== Escherichia coli mrp (Iron-sulfur cluster carrier protein) ==

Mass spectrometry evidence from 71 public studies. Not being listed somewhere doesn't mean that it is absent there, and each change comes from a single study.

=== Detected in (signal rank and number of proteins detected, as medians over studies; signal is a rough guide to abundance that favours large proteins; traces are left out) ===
- cultured cells (Escherichia coli with Escherichia virus T7) — rank 360 of 2700 (1 study)
- cultured cells — rank 490 of 1700 (61 studies, middle half 410 to 600)
- cultured cells (Escherichia coli with Escherichia phage hildybeyeler) — rank 620 of 2400 (1 study)
- adhered cells — rank 440 of 1000 (1 study)
- cultured cells (Escherichia coli with Eggerthella lenta) — rank 510 of 1300 (1 study)
- cultured cells (Escherichia coli with Piromyces finnis) — rank 580 of 1600 (1 study)
- biofilm — rank 830 of 2100 (2 studies, 710 to 950)

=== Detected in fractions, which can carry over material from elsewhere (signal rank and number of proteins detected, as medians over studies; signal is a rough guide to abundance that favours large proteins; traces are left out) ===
- cultured cells, protein aggregates — rank 290 of 2400 (1 study)
- cultured cells, membrane vesicles, gradient fraction 8 — rank 290 of 2000 (1 study)
- cultured cells, membrane vesicles — rank 250 of 1500 (1 study)
- cultured cells, membrane vesicles, gradient fraction 10 — rank 240 of 1100 (1 study)
- cultured cells, membrane vesicles, gradient fraction 7 — rank 340 of 2000 (1 study)
- cultured cells, membranes — rank 400 of 2000 (1 study)
- cultured cells, membrane vesicles, gradient fraction 11 — rank 420 of 1900 (1 study)
- cultured cells, membrane vesicles, gradient fraction 6 — rank 470 of 2000 (1 study)
- cultured cells, insoluble fraction — rank 540 of 1900 (1 study)
- cultured cells, membrane vesicles, gradient fraction 5 — rank 560 of 2000 (1 study)

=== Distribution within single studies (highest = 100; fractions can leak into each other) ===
- fractions of cultured cells: membrane vesicles, gradient fraction 8 100, membrane vesicles 97, membrane vesicles, gradient fraction 7 80, membrane vesicles, gradient fraction 10 74, down to membrane vesicles, gradient fraction 3 32

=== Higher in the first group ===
- editing-deficient IleRS vs wild-type IleRS, both with clpB deletion and valine added [Escherichia coli K-12 cells]: 1.8x (n=4)
- editing-deficient IleRS vs wild-type IleRS, both with clpB deletion and norvaline added [Escherichia coli K-12 cells]: 1.6x (n=4)
- valine added vs no addition, editing-deficient IleRS with clpB deletion [Escherichia coli K-12 cells]: 1.6x (n=4)
- valine added vs no addition, editing-deficient IleRS [Escherichia coli K-12 cells]: 1.5x (n=4)
- 90 min outgrowth vs stationary phase (0 min) [Escherichia coli K-12 cells growing in LB]: 1.7x (n=2)
- exponential phase vs lag phase [Escherichia coli K-12 DH5α cells grown in M9LB medium]: 1.4x (n=3)
- tusA deletion vs wild type [Escherichia coli BW25113 cells grown anaerobically in LB with nitrate]: 1.6x (n=3)
- stationary phase (22 h) vs exponential phase (3 h) [Escherichia coli BLR(DE3) cells grown in Luria Bertani broth]: 4.4x (n=5)
- EPEC-0 infection (2 h) vs uninfected [human SNU-C5 colorectal cancer cells]: 5.4x (n=2)
- EPEC-1 infection (2 h) vs uninfected [human SNU-C5 colorectal cancer cells]: 24x (n=2)
- EPEC-2 infection (2 h) vs uninfected [human SNU-C5 colorectal cancer cells]: 20x (n=2)
- EPEC-1 TirAA infection (2 h) vs uninfected [human SNU-C5 colorectal cancer cells]: 27x (n=2)

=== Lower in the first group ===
- fur deletion vs wild type, anaerobic growth [uropathogenic Escherichia coli CFT073 cells grown in MOPS glucose minimal medium]: 1.8x (n=3)
- fur deletion vs wild type, anaerobic growth [Escherichia coli K-12 MG1655 cells grown in MOPS glucose minimal medium]: 2.5x (n=3)
- fur deletion vs wild type, aerobic growth [Escherichia coli K-12 MG1655 cells grown in MOPS glucose minimal medium]: 2.7x (n=3)
- sdsR deletion vs wild type [Escherichia coli K-12 MG1655 cells grown in Gutnick minimal medium and nitrogen-starved for 24 h]: 1.4x (n=3)
- 2,2'-dipyridyl (iron chelation) vs no chelator, in tusA deletion [Escherichia coli BW25113 cells grown anaerobically in LB with nitrate]: 1.6x (n=3)

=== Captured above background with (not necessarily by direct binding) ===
- phosphohistidine analog probe pull-down vs methyl control probe pull-down [photoaffinity probe streptavidin pull-downs from Escherichia coli K-12 lysate]: 2.6x (n=3)

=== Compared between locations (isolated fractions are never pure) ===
- outer membrane vesicles vs parent whole bacteria [Escherichia coli cultured cells]: 13x higher (n=3)